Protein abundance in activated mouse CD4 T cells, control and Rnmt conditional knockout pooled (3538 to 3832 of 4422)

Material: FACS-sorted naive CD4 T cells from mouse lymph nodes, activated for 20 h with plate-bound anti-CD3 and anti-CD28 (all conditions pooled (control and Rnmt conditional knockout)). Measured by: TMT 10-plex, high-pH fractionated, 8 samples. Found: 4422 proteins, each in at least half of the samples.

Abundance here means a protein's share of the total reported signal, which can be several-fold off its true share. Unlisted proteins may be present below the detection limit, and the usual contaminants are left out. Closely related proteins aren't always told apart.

Cep41 (Centrosomal protein of 41 kDa): 44 ppm; Limk2 (LIM domain kinase 2): 44 ppm; Wee1 (Wee1-like protein kinase): 44 ppm; Arhgef3 (Rho guanine nucleotide exchange factor 3): 44 ppm; Ndufa12 (NADH dehydrogenase [ubiquinone] 1 alpha subcomplex subunit 12): 44 ppm; Fadd (FAS-associated death domain protein): 44 ppm; Raf1 (RAF proto-oncogene serine/threonine-protein kinase): 44 ppm; Cdc27 (Cell division cycle protein 27 homolog): 44 ppm; Rasa2 (Ras GTPase-activating protein 2): 43 ppm; Nr4a1 (Nuclear receptor subfamily 4 group A member 1): 43 ppm; Hdac10 (Polyamine deacetylase HDAC10): 43 ppm; H2-Q8 (H-2 class I histocompatibility antigen, Q8 alpha chain): 43 ppm; Nt5e (5'-nucleotidase): 43 ppm; Siae (Sialate O-acetylesterase): 43 ppm; Uckl1 (Uridine-cytidine kinase-like 1): 43 ppm; Zfp36l2 (mRNA decay activator protein ZFP36L2): 43 ppm; Pitpnm2 (Membrane-associated phosphatidylinositol transfer protein 2): 43 ppm; L3mbtl3 (Lethal(3)malignant brain tumor-like protein 3): 43 ppm; Dph7 (Diphthine methyltransferase): 43 ppm; Acp1 (Low molecular weight phosphotyrosine protein phosphatase): 43 ppm; Slc39a11 (Zinc transporter ZIP11): 43 ppm; Tesc (Calcineurin B homologous protein 3): 43 ppm; Atp1b1 (Sodium/potassium-transporting ATPase subunit beta-1): 43 ppm; Tex30 (Testis-expressed protein 30): 43 ppm.
Smcr8 (Guanine nucleotide exchange protein SMCR8): 43 ppm; Ncoa3 (Nuclear receptor coactivator 3): 43 ppm; Lpcat1 (Lysophosphatidylcholine acyltransferase 1): 43 ppm; Pex10 (Peroxisome biogenesis factor 10): 43 ppm; Spata13 (Spermatogenesis-associated protein 13): 43 ppm; Fbxw8 (F-box/WD repeat-containing protein 8): 43 ppm; Ndufa10 (NADH dehydrogenase [ubiquinone] 1 alpha subcomplex subunit 10, mitochondrial): 43 ppm; Hmces (Abasic site processing protein HMCES): 43 ppm; Wdr81 (WD repeat-containing protein 81): 42 ppm; Alkbh8 (tRNA (carboxymethyluridine(34)-5-O)-methyltransferase ALKBH8): 42 ppm; Hacl1 (2-hydroxyacyl-CoA lyase 1): 42 ppm; Mapre2 (Microtubule-associated protein RP/EB family member 2): 42 ppm; Dr1 (Protein Dr1): 42 ppm; Myef2 (Myelin expression factor 2): 42 ppm; Oas1a (2'-5'-oligoadenylate synthase 1A): 42 ppm; Slc25a24 (Mitochondrial adenyl nucleotide antiporter SLC25A24): 42 ppm; Rabl3 (Rab-like protein 3): 42 ppm; Rwdd4 (RWD domain-containing protein 4): 42 ppm; Tom1 (Target of Myb1 membrane trafficking protein): 42 ppm; Ppif (Peptidyl-prolyl cis-trans isomerase F, mitochondrial): 42 ppm; Trim12a (Tripartite motif-containing protein 12A): 42 ppm; Snapc1 (snRNA-activating protein complex subunit 1): 42 ppm; Klf16 (Krueppel-like factor 16): 42 ppm; Pip4k2c (Phosphatidylinositol 5-phosphate 4-kinase type-2 gamma): 42 ppm.
Tdrd3 (Tudor domain-containing protein 3): 42 ppm; Ttc33 (Tetratricopeptide repeat protein 33): 42 ppm; Fars2 (Phenylalanine--tRNA ligase, mitochondrial): 42 ppm; Stau1 (Double-stranded RNA-binding protein Staufen homolog 1): 42 ppm; Otud7b/Otud7a (OTU domain-containing protein 7B): 42 ppm; Rab5b (Ras-related protein Rab-5B): 42 ppm; Prmt9 (Protein arginine N-methyltransferase 9): 42 ppm; Med1 (Mediator of RNA polymerase II transcription subunit 1): 42 ppm; Ciao2a (Cytosolic iron-sulfur assembly component 2A): 42 ppm; Aff3 (AF4/FMR2 family member 3): 41 ppm; Fgfr1op2 (FGFR1 oncogene partner 2 homolog): 41 ppm; Cand2 (Cullin-associated NEDD8-dissociated protein 2): 41 ppm; Adck1 (AarF domain-containing protein kinase 1): 41 ppm; Cyb5b (Cytochrome b5 type B): 41 ppm; Txn (Thioredoxin): 41 ppm; Vps35l (VPS35 endosomal protein-sorting factor-like): 41 ppm; Ei24 (Etoposide-induced protein 2.4): 41 ppm; Gsk3b (Glycogen synthase kinase-3 beta): 41 ppm; Ndc1 (Nucleoporin NDC1): 41 ppm; Ufd1 (Ubiquitin recognition factor in ER-associated degradation protein 1): 41 ppm; Ppox (Protoporphyrinogen oxidase): 41 ppm; Bpnt1 (3'(2'),5'-bisphosphate nucleotidase 1): 41 ppm; Psmc3ip (Homologous-pairing protein 2 homolog): 41 ppm; Trappc11 (Trafficking protein particle complex subunit 11): 41 ppm.
Mtmr6 (Phosphatidylinositol-3,5-bisphosphate 3-phosphatase MTMR6): 41 ppm; Saal1 (Protein SAAL1): 41 ppm; Nipsnap3b (Protein NipSnap homolog 3B): 41 ppm; Sac3d1 (SAC3 domain-containing protein 1): 41 ppm; Chd6 (Chromodomain-helicase-DNA-binding protein 6): 41 ppm; Trmt10c (tRNA methyltransferase 10 homolog C): 41 ppm; Rcc1l (RCC1-like G exchanging factor-like protein): 41 ppm; St3gal1 (CMP-N-acetylneuraminate-beta-galactosamide-alpha-2,3-sialyltransferase 1): 41 ppm; Osbpl11 (Oxysterol-binding protein-related protein 11): 41 ppm; Atg16l2 (Protein Atg16l2): 41 ppm; Mtg1 (Mitochondrial ribosome-associated GTPase 1): 41 ppm; Aen (Apoptosis-enhancing nuclease): 41 ppm; Usp42 (Ubiquitin carboxyl-terminal hydrolase 42): 40 ppm; Ckap4 (Cytoskeleton-associated protein 4): 40 ppm; Osbpl5 (Oxysterol-binding protein-related protein 5): 40 ppm; Wdr73 (Integrator complex assembly factor WDR73): 40 ppm; Mrps2 (Small ribosomal subunit protein uS2m): 40 ppm; Mrps16 (Small ribosomal subunit protein bS16m): 40 ppm; Tyw5 (tRNA wybutosine-synthesizing protein 5): 40 ppm; Oga (Protein O-GlcNAcase): 40 ppm; Rps6ka1/Rps6ka2 (Ribosomal protein S6 kinase alpha-1): 40 ppm; Marchf5 (E3 ubiquitin-protein ligase MARCHF5): 40 ppm; Ccdc59 (Thyroid transcription factor 1-associated protein 26): 40 ppm; Polr3d (DNA-directed RNA polymerase III subunit RPC4): 40 ppm.
Tnfrsf1b (Tumor necrosis factor receptor superfamily member 1B): 40 ppm; Guf1 (Translation factor Guf1, mitochondrial): 40 ppm; Nabp1 (SOSS complex subunit B2): 40 ppm; Ate1 (Arginyl-tRNA--protein transferase 1): 40 ppm; Gpatch3 (G patch domain-containing protein 3): 40 ppm; Sacs (Sacsin): 40 ppm; Nsmce3 (Non-structural maintenance of chromosomes element 3 homolog): 40 ppm; Mrm1 (rRNA methyltransferase 1, mitochondrial): 40 ppm; Bend3 (BEN domain-containing protein 3): 40 ppm; Hpdl (4-hydroxyphenylpyruvate dioxygenase-like protein): 40 ppm; Zc3h4 (Zinc finger CCCH domain-containing protein 4): 40 ppm; Samd9l (Sterile alpha motif domain-containing protein 9-like): 40 ppm; Orc3 (Origin recognition complex subunit 3): 39 ppm; Tle1/Tle4 (Transducin-like enhancer protein 1): 39 ppm; Znf48 (Zinc finger protein 48): 39 ppm; Cep55 (Centrosomal protein of 55 kDa): 39 ppm; Snx30 (Sorting nexin-30): 39 ppm; Atp6v0a2 (V-type proton ATPase 116 kDa subunit a 2): 39 ppm; Spg7 (Mitochondrial inner membrane m-AAA protease component paraplegin): 39 ppm; Slc25a1 (Tricarboxylate transport protein, mitochondrial): 39 ppm; Acbd5 (Acyl-CoA-binding domain-containing protein 5): 39 ppm; Sh3bp2 (SH3 domain-binding protein 2): 39 ppm; Cops5 (COP9 signalosome complex subunit 5): 39 ppm; Mospd2 (Motile sperm domain-containing protein 2): 39 ppm.
Washc1 (WASH complex subunit 1): 39 ppm; Ccp110 (Centriolar coiled-coil protein of 110 kDa): 39 ppm; Zfp292 (Zinc finger protein 292): 39 ppm; Znf451 (E3 SUMO-protein ligase ZNF451): 39 ppm; Cog6 (Conserved oligomeric Golgi complex subunit 6): 39 ppm; Mthfr (Methylenetetrahydrofolate reductase (NADPH)): 39 ppm; Hdac2 (Histone deacetylase 2): 39 ppm; Cdyl (Chromodomain Y-like protein): 39 ppm; Myh10 (Myosin-10): 39 ppm; Ptpn9 (Tyrosine-protein phosphatase non-receptor type 9): 39 ppm; Nf1 (Neurofibromin): 39 ppm; Smurf2 (E3 ubiquitin-protein ligase SMURF2): 39 ppm; Asap1 (Arf-GAP with SH3 domain, ANK repeat and PH domain-containing protein 1): 38 ppm; Pten (Phosphatidylinositol 3,4,5-trisphosphate 3-phosphatase and dual-specificity protein phosphatase PTEN): 38 ppm; Rtn4 (Reticulon-4): 38 ppm; Dhfr (Dihydrofolate reductase): 38 ppm; Arid5a (AT-rich interactive domain-containing protein 5A): 38 ppm; Cops7b (COP9 signalosome complex subunit 7b): 38 ppm; Traf1 (TNF receptor-associated factor 1): 38 ppm; Wdr11 (WD repeat-containing protein 11): 38 ppm; N4bp2l2 (NEDD4-binding protein 2-like 2): 38 ppm; Hps5 (BLOC-2 complex member HPS5): 38 ppm; Bahd1 (Bromo adjacent homology domain-containing 1 protein): 38 ppm; Foxred1 (FAD-dependent oxidoreductase domain-containing protein 1): 38 ppm.
Npat (Protein NPAT): 38 ppm; Apex2 (DNA-(apurinic or apyrimidinic site) endonuclease 2): 38 ppm; Tmem63a (Mechanosensitive cation channel TMEM63A): 38 ppm; Tgfbi (Transforming growth factor-beta-induced protein ig-h3): 38 ppm; Tent2 (Poly(A) RNA polymerase GLD2): 38 ppm; Trim34a (E3 ubiquitin-protein ligase TRIM34A): 38 ppm; Nsd2 (Histone-lysine N-methyltransferase NSD2): 38 ppm; Dgcr8 (Microprocessor complex subunit DGCR8): 38 ppm; Nnt (NAD(P) transhydrogenase, mitochondrial): 38 ppm; Yod1 (Ubiquitin thioesterase OTU1): 38 ppm; Acd (Adrenocortical dysplasia protein): 38 ppm; Jmjd1c (Probable JmjC domain-containing histone demethylation protein 2C): 38 ppm; Ube2g1 (Ubiquitin-conjugating enzyme E2 G1): 38 ppm; Prcp (Lysosomal Pro-X carboxypeptidase): 38 ppm; Slc30a6 (Zinc transporter 6): 38 ppm; Mrpl21 (Large ribosomal subunit protein bL21m): 37 ppm; Arhgap15 (Rho GTPase-activating protein 15): 37 ppm; Mical3 ([F-actin]-monooxygenase MICAL3): 37 ppm; Slc33a1 (Acetyl-coenzyme A transporter 1): 37 ppm; Pcmt1 (Protein-L-isoaspartate(D-aspartate) O-methyltransferase): 37 ppm; Naga (Alpha-N-acetylgalactosaminidase): 37 ppm; Prkacb (cAMP-dependent protein kinase catalytic subunit beta): 37 ppm; Ggt5 (Glutathione hydrolase 5 proenzyme): 37 ppm; Zfp91 (E3 ubiquitin-protein ligase ZFP91): 37 ppm.
Rab9a (Ras-related protein Rab-9A): 37 ppm; Camk2d (Calcium/calmodulin-dependent protein kinase type II subunit delta): 37 ppm; Rgp1 (RAB6A-GEF complex partner protein 2): 37 ppm; Sgta (Small glutamine-rich tetratricopeptide repeat-containing protein alpha): 37 ppm; Smarcad1 (SWI/SNF-related matrix-associated actin-dependent regulator of chromatin subfamily A containing DEAD/H box 1): 37 ppm; Pold3 (DNA polymerase delta subunit 3): 37 ppm; Nf2 (Merlin): 37 ppm; Mtf2 (Metal-response element-binding transcription factor 2): 37 ppm; Arrb1 (Beta-arrestin-1): 37 ppm; Fbxo6 (F-box only protein 6): 37 ppm; Alas1 (5-aminolevulinate synthase, non-specific, mitochondrial): 37 ppm; Ndst1 (Bifunctional heparan sulfate N-deacetylase/N-sulfotransferase 1): 37 ppm; Chaf1a (Chromatin assembly factor 1 subunit A): 37 ppm; Slc35f2 (Solute carrier family 35 member F2): 37 ppm; Exd2 (Exonuclease 3'-5' domain-containing protein 2): 37 ppm; Shoc2 (Leucine-rich repeat protein SHOC-2): 37 ppm; Q9CYI0 (Protein Njmu-R1): 37 ppm; Enpp4 (Bis(5'-adenosyl)-triphosphatase enpp4): 37 ppm; Oas3 (2'-5'-oligoadenylate synthase 3): 37 ppm; Sos1 (Son of sevenless homolog 1): 37 ppm; Znf740 (Zinc finger protein 740): 37 ppm; Fxyd5 (FXYD domain-containing ion transport regulator 5): 36 ppm; Txlng (Gamma-taxilin): 36 ppm; Mtm1 (Myotubularin): 36 ppm.
Chuk (Inhibitor of nuclear factor kappa-B kinase subunit alpha): 36 ppm; Tyw3 (tRNA wybutosine-synthesizing protein 3 homolog): 36 ppm; Cd27 (CD27 antigen): 36 ppm; Pex16 (Peroxisomal membrane protein PEX16): 36 ppm; Tbce (Tubulin-specific chaperone E): 36 ppm; Glrx5 (Glutaredoxin-related protein 5, mitochondrial): 36 ppm; Zswim8 (Zinc finger SWIM domain-containing protein 8): 36 ppm; Znf24 (Zinc finger protein 24): 36 ppm; Gpaa1 (GPI-anchor transamidase component GPAA1): 36 ppm; Rnf114 (E3 ubiquitin-protein ligase RNF114): 36 ppm; Sgf29 (SAGA-associated factor 29): 36 ppm; Slc25a17 (Peroxisomal membrane protein PMP34): 36 ppm; Dtwd2 (tRNA-uridine aminocarboxypropyltransferase 2): 36 ppm; Slc2a1 (Solute carrier family 2, facilitated glucose transporter member 1): 36 ppm; Wdr59 (GATOR2 complex protein WDR59): 36 ppm; Bckdk (Branched-chain alpha-ketoacid dehydrogenase kinase): 36 ppm; Glb1 (Beta-galactosidase): 36 ppm; Brwd1 (Bromodomain and WD repeat-containing protein 1): 36 ppm; Ndufb10 (NADH dehydrogenase [ubiquinone] 1 beta subcomplex subunit 10): 36 ppm; Vma22 (Vacuolar ATPase assembly protein VMA22): 36 ppm; Uvrag (UV radiation resistance-associated protein): 36 ppm; Anapc7 (Anaphase-promoting complex subunit 7): 36 ppm; Ppil1 (Peptidyl-prolyl cis-trans isomerase-like 1): 36 ppm; Cog1 (Conserved oligomeric Golgi complex subunit 1): 36 ppm.
Oasl1 (2'-5'-oligoadenylate synthase-like protein 1): 35 ppm; Gpn3 (GPN-loop GTPase 3): 35 ppm; Ciapin1 (Anamorsin): 35 ppm; Trmt1l (tRNA (guanine(27)-N(2))-dimethyltransferase): 35 ppm; Zc3h12a (Endoribonuclease ZC3H12A): 35 ppm; Klhl11 (Kelch-like protein 11): 35 ppm; Pprc1 (Peroxisome proliferator-activated receptor gamma coactivator-related protein 1): 35 ppm; Trim25 (E3 ubiquitin/ISG15 ligase TRIM25): 35 ppm; Nedd4l (E3 ubiquitin-protein ligase NEDD4-like): 35 ppm; Wdr7 (WD repeat-containing protein 7): 35 ppm; Casp2 (Caspase-2): 35 ppm; Setd7 (Histone-lysine N-methyltransferase SETD7): 35 ppm; Gnb1 (Guanine nucleotide-binding protein G(I)/G(S)/G(T) subunit beta-1): 35 ppm; Ercc3 (General transcription and DNA repair factor IIH helicase/translocase subunit XPB): 35 ppm; Polr3b (DNA-directed RNA polymerase III subunit RPC2): 35 ppm; Taf3 (Transcription initiation factor TFIID subunit 3): 35 ppm; Trim8 (E3 ubiquitin-protein ligase TRIM8): 35 ppm; Eif1b/Eif1 (Eukaryotic translation initiation factor 1b): 35 ppm; Pwwp3a (PWWP domain-containing DNA repair factor 3A): 35 ppm; Prim1 (DNA primase small subunit): 35 ppm; Ugp2 (UTP--glucose-1-phosphate uridylyltransferase): 35 ppm; Snupn (Snurportin-1): 35 ppm; Cpm (Carboxypeptidase M): 35 ppm; Mrps21 (Small ribosomal subunit protein bS21m): 35 ppm.
Gramd2b (GRAM domain-containing protein 2B): 34 ppm; Ermp1 (Endoplasmic reticulum metallopeptidase 1): 34 ppm; Dennd1b (DENN domain-containing protein 1B): 34 ppm; H6pd (GDH/6PGL endoplasmic bifunctional protein): 34 ppm; Ddb2 (DNA damage-binding protein 2): 34 ppm; Tmem131 (Transmembrane protein 131): 34 ppm; Mrps18b (Small ribosomal subunit protein mS40): 34 ppm; Lpcat4 (Lysophospholipid acyltransferase LPCAT4): 34 ppm; Ubxn7 (UBX domain-containing protein 7): 34 ppm; Syne2 (Nesprin-2): 34 ppm; Lcmt2 (tRNA wybutosine-synthesizing protein 4): 34 ppm; Med27 (Mediator of RNA polymerase II transcription subunit 27): 34 ppm; Mapkapk3 (MAP kinase-activated protein kinase 3): 34 ppm; Traf6 (TNF receptor-associated factor 6): 34 ppm; Eif2b1 (Translation initiation factor eIF2B subunit alpha): 34 ppm; Prrc2b (Protein PRRC2B): 34 ppm; Phpt1 (14 kDa phosphohistidine phosphatase): 34 ppm; Faim (Fas apoptotic inhibitory molecule 1): 34 ppm; Eipr1 (EARP and GARP complex-interacting protein 1): 34 ppm; Llgl1 (Lethal(2) giant larvae protein homolog 1): 34 ppm; Rnf138 (E3 ubiquitin-protein ligase RNF138): 34 ppm; Ralgapb (Ral GTPase-activating protein subunit beta): 34 ppm; Gosr1 (Golgi SNAP receptor complex member 1): 34 ppm; Tgfbrap1 (Transforming growth factor-beta receptor-associated protein 1): 34 ppm.
Aebp2 (Zinc finger protein AEBP2): 34 ppm; Agfg2 (Arf-GAP domain and FG repeat-containing protein 2): 34 ppm; Sdf2l1 (Stromal cell-derived factor 2-like protein 1): 34 ppm; Ccz1 (Vacuolar fusion protein CCZ1 homolog): 33 ppm; Ogg1 (N-glycosylase/DNA lyase): 33 ppm; Ubn1 (Ubinuclein-1): 33 ppm; Med20 (Mediator of RNA polymerase II transcription subunit 20): 33 ppm; Klhl25 (Kelch-like protein 25): 33 ppm; Gga3 (ADP-ribosylation factor-binding protein GGA3): 33 ppm; Tsen2 (tRNA-splicing endonuclease subunit Sen2): 33 ppm; Ccdc71 (Coiled-coil domain-containing protein 71): 33 ppm; Vps13b (Intermembrane lipid transfer protein VPS13B): 33 ppm; rp9 (Retinitis pigmentosa 9 protein homolog): 33 ppm; Icam2 (Intercellular adhesion molecule 2): 33 ppm; Dennd11 (DENN domain-containing protein 11): 33 ppm; Pfdn2 (Prefoldin subunit 2): 33 ppm; Ears2 (Nondiscriminating glutamyl-tRNA synthetase EARS2, mitochondrial): 33 ppm; Inf2 (Inverted formin-2): 33 ppm; Stk25 (Serine/threonine-protein kinase 25): 33 ppm; Smn1 (Survival motor neuron protein): 33 ppm; Trim24 (Transcription intermediary factor 1-alpha): 33 ppm; Agap3 (Arf-GAP with GTPase, ANK repeat and PH domain-containing protein 3): 33 ppm; Stk17b (Serine/threonine-protein kinase 17B): 33 ppm; Mettl17 (Ribosome assembly protein METTL17, mitochondrial): 33 ppm.
Nfic/Nfix/Nfia/… (Nuclear factor 1 C-type): 33 ppm; Mrpl2 (Large ribosomal subunit protein uL2m): 33 ppm; Pcgf6 (Polycomb group RING finger protein 6): 33 ppm; Shkbp1 (SH3KBP1-binding protein 1): 33 ppm; Map2k1 (Dual specificity mitogen-activated protein kinase kinase 1): 33 ppm; Mtif3 (Translation initiation factor IF-3, mitochondrial): 33 ppm; Gpsm1 (G-protein-signaling modulator 1): 32 ppm.